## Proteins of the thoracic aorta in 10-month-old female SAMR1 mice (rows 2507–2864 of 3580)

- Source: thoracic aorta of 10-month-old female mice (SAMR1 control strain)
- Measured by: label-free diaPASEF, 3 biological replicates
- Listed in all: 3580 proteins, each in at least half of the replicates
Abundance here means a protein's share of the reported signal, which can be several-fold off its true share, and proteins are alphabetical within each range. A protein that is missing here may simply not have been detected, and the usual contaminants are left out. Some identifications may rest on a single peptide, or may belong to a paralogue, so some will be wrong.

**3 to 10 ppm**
- Aak1 – AP2-associated protein kinase 1
- Abca9 – ATP-binding cassette sub-family A member 9
- Abcb7 – Iron-sulfur clusters transporter ABCB7, mitochondrial
- Abhd6 – Monoacylglycerol lipase ABHD6
- Acy1 – Aminoacylase-1
- Adck1 – AarF domain-containing protein kinase 1
- Adgre5 – Adhesion G protein-coupled receptor E5
- Adgrl2 – Adhesion G protein-coupled receptor L2
- Adi1 – Acireductone dioxygenase
- Adissp – Adipose-secreted signaling protein
- Adprh – ADP-ribosylhydrolase ARH1
- Adrm1 – Proteasomal ubiquitin receptor ADRM1
- Afdn – Afadin
- Agfg1 – Arf-GAP domain and FG repeat-containing protein 1
- Agt – Angiotensinogen
- Akr1b8 – Aldose reductase-related protein 2
- Akr1c6 – Estradiol 17 beta-dehydrogenase 5
- Aldh3b3 – Aldehyde dehydrogenase family 3 member B3
- Alox12 – Polyunsaturated fatty acid lipoxygenase ALOX12
- Amacr – Alpha-methylacyl-CoA racemase
- Ankfy1 – Rabankyrin-5
- Anp32e – Acidic leucine-rich nuclear phosphoprotein 32 family member E
- Ap3b1 – AP-3 complex subunit beta-1
- Ap3s1 – AP-3 complex subunit sigma-1
- Aplp2 – Amyloid beta precursor like protein 2
- Araf/Braf/Raf1 – Serine/threonine-protein kinase A-Raf
- Arap1 – Arf-GAP with Rho-GAP domain, ANK repeat and PH domain-containing protein 1
- Arfgap2 – ADP-ribosylation factor GTPase-activating protein 2
- Arhgef7 – Rho guanine nucleotide exchange factor 7
- Arih1 – E3 ubiquitin-protein ligase ARIH1
- Arl1 – ADP-ribosylation factor-like protein 1
- Armc6 – Armadillo repeat-containing protein 6
- Art4 – Ecto-ADP-ribosyltransferase 4
- Aspa – Aspartoacylase
- Atp6v1h – V-type proton ATPase subunit H
- Atxn10 – Ataxin-10
- Atxn3 – Ataxin-3
- B3glct – Beta-1,3-glucosyltransferase
- Basp1 – Brain acid soluble protein 1
- Bax – Apoptosis regulator BAX
- Bet1 – BET1 homolog
- Bid – BH3-interacting domain death agonist
- Bin2 – Bridging integrator 2
- Bri3bp – BRI3-binding protein
- Brix1 – Ribosome biogenesis protein BRX1 homolog
- Bzw1 – eIF5-mimic protein 2
- C1qb – Complement C1q subcomponent subunit B
- C1qtnf7 – Complement C1q tumor necrosis factor-related protein 7
- C4bpa – C4b-binding protein
- Cad – Multifunctional protein CAD
- Ccar2 – Cell cycle and apoptosis regulator protein 2
- Ccdc22 – Coiled-coil domain-containing protein 22
- Ccdc43 – Coiled-coil domain-containing protein 43
- Ccdc6 – Coiled-coil domain-containing protein 6
- Cd2ap – CD2-associated protein
- Cd81 – CD81 antigen
- Cdc42bpb – Serine/threonine-protein kinase MRCK beta
- Cdh6 – Cadherin-6
- Celf2 – CUGBP Elav-like family member 2
- Cep170 – Centrosomal protein of 170 kDa
- Cfap36 – Cilia- and flagella-associated protein 36
- Ciapin1 – Anamorsin
- Ckmt2 – Creatine kinase S-type, mitochondrial
- Clcc1 – Chloride channel CLIC-like protein 1
- Col6a5 – Collagen alpha-5(VI) chain
- Commd10 – COMM domain-containing protein 10
- Commd2 – COMM domain-containing protein 2
- Commd3 – COMM domain-containing protein 3
- Commd6 – COMM domain-containing protein 6
- Commd7 – COMM domain-containing protein 7
- Copz1 – Coatomer subunit zeta-1
- Coq4 – Ubiquinone biosynthesis protein COQ4 homolog, mitochondrial
- Cryzl1 – Quinone oxidoreductase-like protein 1
- Csnk1a1 – Casein kinase I isoform alpha
- Csnk2a2 – Casein kinase II subunit alpha'
- Cstf2 – Cleavage stimulation factor subunit 2
- Ctnnbl1 – Beta-catenin-like protein 1
- Ctps1 – CTP synthase 1
- Cyb5r1 – NADH-cytochrome b5 reductase 1
- Cyp4b1 – Cytochrome P450 4B1
- Daam1 – Disheveled-associated activator of morphogenesis 1
- Dapk2 – Death-associated protein kinase 2
- Dbh – Dopamine beta-hydroxylase
- Dcaf7 – DDB1- and CUL4-associated factor 7
- Dctn4 – Dynactin subunit 4
- Dcun1d1 – DCN1-like protein 1
- Ddrgk1 – DDRGK domain-containing protein 1
- Ddx46 – Probable ATP-dependent RNA helicase DDX46
- Degs1 – Sphingolipid delta(4)-desaturase DES1
- Dennd10 – DENN domain-containing protein 10
- Dennd2b – DENN domain-containing protein 2B
- Derl1 – Derlin-1
- Dglucy – D-glutamate cyclase, mitochondrial
- Dhcr7 – 7-dehydrocholesterol reductase
- Dmpk – Myotonin-protein kinase
- Dnaja4 – DnaJ homolog subfamily A member 4
- Dnajc10 – DnaJ homolog subfamily C member 10
- Ecpas – Proteasome adapter and scaffold protein ECM29
- Ecsit – Evolutionarily conserved signaling intermediate in Toll pathway, mitochondrial
- Efl1 – Elongation factor-like GTPase 1
- Eif2b2 – Translation initiation factor eIF2B subunit beta
- Eif2b4 – Translation initiation factor eIF2B subunit delta
- Eif4ebp2 – Eukaryotic translation initiation factor 4E-binding protein 2
- Eif5a2 – Eukaryotic translation initiation factor 5A-2
- Emc3 – ER membrane protein complex subunit 3
- Emc7 – Endoplasmic reticulum membrane protein complex subunit 7
- Enoph1 – Enolase-phosphatase E1
- Ergic3 – Endoplasmic reticulum-Golgi intermediate compartment protein 3
- Etf1 – Eukaryotic peptide chain release factor subunit 1
- Exoc6b – Exocyst complex component 6B
- Ezr – Ezrin
- F13b – Coagulation factor XIII B chain
- F9 – Coagulation factor IX
- Fmnl3 – Formin-like protein 3
- Fn3krp – Ketosamine-3-kinase
- Fnta – Protein farnesyltransferase/geranylgeranyltransferase type-1 subunit alpha
- Fry – Protein furry homolog
- Gabarapl2 – Gamma-aminobutyric acid receptor-associated protein-like 2
- Galk2 – N-acetylgalactosamine kinase
- Gamt – Guanidinoacetate N-methyltransferase
- Gbp7 – Guanylate-binding protein 7
- Gfm2 – Ribosome-releasing factor 2, mitochondrial
- Gja1 – Gap junction alpha-1 protein
- Gmfb – Glia maturation factor beta
- Gne – Bifunctional UDP-N-acetylglucosamine 2-epimerase/N-acetylmannosamine kinase
- Gng7 – Guanine nucleotide-binding protein G(I)/G(S)/G(O) subunit gamma-7
- Gnmt – Glycine N-methyltransferase
- Gnpnat1 – Glucosamine 6-phosphate N-acetyltransferase
- Golga2 – Golgin subfamily A member 2
- Golga3 – Golgin subfamily A member 3
- Golim4 – Golgi integral membrane protein 4
- Gp1bb – Platelet glycoprotein Ib beta chain
- Gpc1 – Glypican-1
- Gphn – Gephyrin
- Grk2 – Beta-adrenergic receptor kinase 1
- Gsk3a – Glycogen synthase kinase-3 alpha
- Gtpbp1 – GTP-binding protein 1
- Gys1 – Glycogen [starch] synthase, muscle
- H2-Aa – H-2 class II histocompatibility antigen, A-S alpha chain
- Hck – Tyrosine-protein kinase HCK
- Hdhd5 – Haloacid dehalogenase-like hydrolase domain-containing 5
- Hectd1 – E3 ubiquitin-protein ligase HECTD1
- Hexa – Beta-hexosaminidase subunit alpha
- Hmbs – Porphobilinogen deaminase
- Hmgcl – Hydroxymethylglutaryl-CoA lyase, mitochondrial
- Hnrnpll – Heterogeneous nuclear ribonucleoprotein L-like
- Hp – Haptoglobin
- Hsdl1 – Inactive hydroxysteroid dehydrogenase-like protein 1
- Hspbp1 – Hsp70-binding protein 1
- Iba57 – Iron-sulfur cluster assembly factor IBA57, mitochondrial
- Idi1 – Isopentenyl-diphosphate Delta-isomerase 1
- Igfals – Insulin-like growth factor-binding protein complex acid labile subunit
- Igfbp6 – Insulin-like growth factor-binding protein 6
- Ilvbl – 2-hydroxyacyl-CoA lyase 2
- Insr – Insulin receptor
- Ipo9 – Importin-9
- Iqsec1 – IQ motif and SEC7 domain-containing protein 1
- Itfg1 – T-cell immunomodulatory protein
- Itgb4 – Integrin beta-4
- Itpr3 – Inositol 1,4,5-trisphosphate-gated calcium channel ITPR3
- Jagn1 – Protein jagunal homolog 1
- Jak1 – Tyrosine-protein kinase JAK1
- Jpt2 – Jupiter microtubule associated homolog 2
- Kank4 – KN motif and ankyrin repeat domain-containing protein 4
- Khdrbs3 – KH domain-containing, RNA-binding, signal transduction-associated protein 3
- Kiaa1671 – Uncharacterized protein KIAA1671
- Kif2a – Kinesin-like protein KIF2A
- Kpna4 – Importin subunit alpha-3
- Kras – GTPase KRas
- Ktn1 – Kinectin
- L1cam – Neural cell adhesion molecule L1
- Lamtor3 – Ragulator complex protein LAMTOR3
- Lancl3 – LanC-like protein 3
- Ldah – Lipid droplet-associated hydrolase
- Lgals3bp – Galectin-3-binding protein
- Lgalsl – Galectin-related protein
- Lipa – Lysosomal acid lipase/cholesteryl ester hydrolase
- Lnpk – Endoplasmic reticulum junction formation protein lunapark
- Lpcat3 – Lysophospholipid acyltransferase 5
- Lpin1 – Phosphatidate phosphatase LPIN1
- Lrrfip2 – Leucine-rich repeat flightless-interacting protein 2
- Lyz2 – Lysozyme C-2
- Man2b1 – Lysosomal alpha-mannosidase
- Map2k2 – Dual specificity mitogen-activated protein kinase kinase 2
- Map2k3 – Dual specificity mitogen-activated protein kinase kinase 3
- Map2k4 – Dual specificity mitogen-activated protein kinase kinase 4
- Mark2 – Serine/threonine-protein kinase MARK2
- Marveld1 – MARVEL domain-containing protein 1
- Mcur1 – Mitochondrial calcium uniporter regulator 1
- Me3 – NADP-dependent malic enzyme, mitochondrial
- Memo1 – Protein MEMO1
- Mettl26 – Methyltransferase-like 26
- Mfsd10 – Major facilitator superfamily domain-containing protein 10
- Mgst1 – Microsomal glutathione S-transferase 1
- Micos13 – MICOS complex subunit MIC13
- Mpdu1 – Mannose-P-dolichol utilization defect 1 protein
- Mpv17 – Mitochondrial inner membrane protein Mpv17
- Mrpl15 – Large ribosomal subunit protein uL15m
- Mrpl23 – Large ribosomal subunit protein uL23m
- Mrpl4 – Large ribosomal subunit protein uL4m
- Mrps11 – Small ribosomal subunit protein uS11m
- Mrps22 – Small ribosomal subunit protein mS22
- Mrps9 – Small ribosomal subunit protein uS9m
- Msrb2 – Methionine-R-sulfoxide reductase B2, mitochondrial
- Mtif2 – Translation initiation factor IF-2, mitochondrial
- Mtmr9 – Myotubularin-related protein 9
- Mybbp1a – Myb-binding protein 1A
- Mycbp – c-Myc-binding protein
- Myef2 – Myelin expression factor 2
- Myh7 – Myosin-7
- Myo18a – Unconventional myosin-XVIIIa
- Nadk2 – NAD kinase 2, mitochondrial
- Nat2 – Arylamine N-acetyltransferase 2
- Nceh1 – Neutral cholesterol ester hydrolase 1
- Nefm – Neurofilament medium polypeptide
- Nfkb1 – Nuclear factor NF-kappa-B p105 subunit
- Nherf1 – Na(+)/H(+) exchange regulatory cofactor NHE-RF1
- Nhp2 – H/ACA ribonucleoprotein complex subunit 2
- Nmi – N-myc-interactor
- Nrp1 – Neuropilin-1
- Nsdhl – Sterol-4-alpha-carboxylate 3-dehydrogenase, decarboxylating
- Nt5c2 – Cytosolic purine 5'-nucleotidase
- Nt5c3a – Cytosolic 5'-nucleotidase 3A
- Nup133 – Nuclear pore complex protein Nup133
- Nup37 – Nucleoporin Nup37
- Nup98 – Nuclear pore complex protein Nup98-Nup96
- Nxn – Nucleoredoxin
- Oxsm – 3-oxoacyl-[acyl-carrier-protein] synthase, mitochondrial
- P01843 – Ig lambda-1 chain C region
- Pafah1b3 – Platelet-activating factor acetylhydrolase IB subunit alpha1
- Paip1 – Polyadenylate-binding protein-interacting protein 1
- Palmd – Palmdelphin
- Papln – Papilin
- Parp1 – Poly [ADP-ribose] polymerase 1
- Pars2 – Probable proline--tRNA ligase, mitochondrial
- Pcbp3 – Poly(rC)-binding protein 3
- Pcyox1l – Prenylcysteine oxidase 1-like
- Pde12 – 2',5'-phosphodiesterase 12
- Pde5a – cGMP-specific 3',5'-cyclic phosphodiesterase
- Pde6d – Retinal rod rhodopsin-sensitive cGMP 3',5'-cyclic phosphodiesterase subunit delta
- Pdp1 – [Pyruvate dehydrogenase [acetyl-transferring]]-phosphatase 1, mitochondrial
- Pelp1 – Proline-, glutamic acid- and leucine-rich protein 1
- Pex5 – Peroxisomal targeting signal 1 receptor
- Pip4k2c – Phosphatidylinositol 5-phosphate 4-kinase type-2 gamma
- Pisd – Phosphatidylserine decarboxylase proenzyme, mitochondrial
- Pklr – Pyruvate kinase PKLR
- Pkn1 – Serine/threonine-protein kinase N1
- Pkn2 – Serine/threonine-protein kinase N2
- Plbd2 – Putative phospholipase B-like 2
- Plcb1 – 1-phosphatidylinositol 4,5-bisphosphate phosphodiesterase beta-1
- Plod1 – Procollagen-lysine,2-oxoglutarate 5-dioxygenase 1
- Plvap – Plasmalemma vesicle-associated protein
- Plxnb2 – Plexin-B2
- Polr2c – DNA-directed RNA polymerase II subunit RPB3
- Ppp1r9b – Neurabin-2
- Ppp2r5b – Serine/threonine-protein phosphatase 2A 56 kDa regulatory subunit beta isoform
- Ppp2r5e – Serine/threonine-protein phosphatase 2A 56 kDa regulatory subunit epsilon isoform
- Ppp6r3 – Serine/threonine-protein phosphatase 6 regulatory subunit 3
- Ptgs1 – Prostaglandin G/H synthase 1
- Ptprz1 – Receptor-type tyrosine-protein phosphatase zeta
- Q8C0X8 – Sperm motility kinase X
- Rab12 – Ras-related protein Rab-12
- Rab22a/Rab31 – Ras-related protein Rab-22A
- Rab27a – Ras-related protein Rab-27A
- Rabggta – Geranylgeranyl transferase type-2 subunit alpha
- Rae1 – mRNA export factor
- Rap2b – Ras-related protein Rap-2b
- Rasip1 – Ras-interacting protein 1
- Rbm39 – RNA-binding protein 39
- Rbp7 – Retinoid-binding protein 7
- Rcc1 – Regulator of chromosome condensation
- Rela – Transcription factor p65
- Rheb – GTP-binding protein Rheb
- Rigi – Antiviral innate immune response receptor RIG-I
- Rras2 – Ras-related protein R-Ras2
- Sars2 – Serine--tRNA ligase, mitochondrial
- Scamp1 – Secretory carrier-associated membrane protein 1
- Scamp2 – Secretory carrier-associated membrane protein 2
- Scamp3 – Secretory carrier-associated membrane protein 3
- Scara3 – Scavenger receptor class A member 3
- Sccpdh – Saccharopine dehydrogenase-like oxidoreductase
- Sel1l – Protein sel-1 homolog 1
- Selenof – Selenoprotein F
- Septin10 – Septin-10
- Serpina1c – Alpha-1-antitrypsin 1-3
- Serpina3m – Serine protease inhibitor A3M
- Setd7 – Histone-lysine N-methyltransferase SETD7
- Sf3a1 – Splicing factor 3A subunit 1
- Sgcg – Gamma-sarcoglycan
- Shroom3 – Protein Shroom3
- Slit3 – Slit homolog 3 protein
- Smarcb1 – SWI/SNF-related matrix-associated actin-dependent regulator of chromatin subfamily B member 1
- Smarce1 – SWI/SNF-related matrix-associated actin-dependent regulator of chromatin subfamily E member 1
- Snrpa1 – U2 small nuclear ribonucleoprotein A'
- Snrpf – Small nuclear ribonucleoprotein F
- Snx15 – Sorting nexin-15
- Snx17 – Sorting nexin-17
- Snx4 – Sorting nexin-4
- Sort1 – Sortilin
- Spart – Spartin
- Specc1 – Cytospin-B
- Spg7 – Mitochondrial inner membrane m-AAA protease component paraplegin
- Srp68 – Signal recognition particle subunit SRP68
- Srpra – Signal recognition particle receptor subunit alpha
- Stat3 – Signal transducer and activator of transcription 3
- Stat6 – Signal transducer and transcription activator 6
- Stk3 – Serine/threonine-protein kinase 3
- Sult1a1 – Sulfotransferase 1A1
- Sumf2 – Inactive C-alpha-formylglycine-generating enzyme 2
- Supt16h – FACT complex subunit SPT16
- Syap1 – Synapse-associated protein 1
- Sync – Syncoilin
- Tacc1 – Transforming acidic coiled-coil-containing protein 1
- Tap1 – Antigen peptide transporter 1
- Tapbpl – Tapasin-related protein
- Tbc1d1 – TBC1 domain family member 1
- Tbc1d15 – TBC1 domain family member 15
- Tceal5 – Transcription elongation factor A protein-like 5
- Thnsl2 – Threonine synthase-like 2
- Thumpd1 – THUMP domain-containing protein 1
- Thyn1 – Thymocyte nuclear protein 1
- Tkfc – Triokinase/FMN cyclase
- Tmem143 – Transmembrane protein 143
- Tmem165 – Putative divalent cation/proton antiporter TMEM165
- Tmem30a – Cell cycle control protein 50A
- Tmem63a – Mechanosensitive cation channel TMEM63A
- Tmod1 – Tropomodulin-1
- Tnks1bp1 – 182 kDa tankyrase-1-binding protein
- Tnnt2 – Troponin T, cardiac muscle
- Tom1 – Target of Myb1 membrane trafficking protein
- Tppp – Tubulin polymerization-promoting protein
- Traf3ip1 – TRAF3-interacting protein 1
- Trappc1 – Trafficking protein particle complex subunit 1
- Trappc12 – Trafficking protein particle complex subunit 12
- Trarg1 – Trafficking regulator of GLUT4 1
- Treml1 – Trem-like transcript 1 protein
- Trnt1 – CCA tRNA nucleotidyltransferase 1, mitochondrial
- Tsfm – Elongation factor Ts, mitochondrial
- Tubb4a – Tubulin beta-4A chain
- Ubp1/Tfcp2 – Upstream-binding protein 1
- Ubqln2 – Ubiquilin-2
- Uox – Uricase
- Uqcc1 – Ubiquinol-cytochrome c reductase complex assembly factor 1
- Usp7 – Ubiquitin carboxyl-terminal hydrolase 7
- Vac14 – Protein VAC14 homolog
- Vbp1 – Prefoldin subunit 3
- Vmp1 – Vacuole membrane protein 1
- Vps37c – Vacuolar protein sorting-associated protein 37C
- Wdr44 – WD repeat-containing protein 44
- Wdr5 – WD repeat-containing protein 5
- Wfs1 – Wolframin
- Wipf1 – WAS/WASL-interacting protein family member 1
- Xpnpep1 – Xaa-Pro aminopeptidase 1
- Xpo7 – Exportin-7
- Yap1 – Transcriptional coactivator YAP1
- Yipf5 – Protein YIPF5
- Zbtb20 – Zinc finger and BTB domain-containing protein 20
- Znf207 – BUB3-interacting and GLEBS motif-containing protein ZNF207